== Oryza sativa LOC_Os10g43050 ATP-dependent Clp protease proteolytic subunit ==

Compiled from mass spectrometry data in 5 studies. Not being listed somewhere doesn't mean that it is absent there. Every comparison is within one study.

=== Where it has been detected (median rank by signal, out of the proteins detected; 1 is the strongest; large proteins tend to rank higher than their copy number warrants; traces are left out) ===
shoot (Oryza sativa with Rhizoctonia solani)	#1500 of 4300 (1 study)
seedling	#1500 of 4200 (1 study)
leaf	#880 of 1400 (3 studies, 330 to 890)
shoot	#1600 of 4300 (1 study)
leaf (Oryza sativa with Magnaporthe oryzae)	#1600 of 2300 (1 study)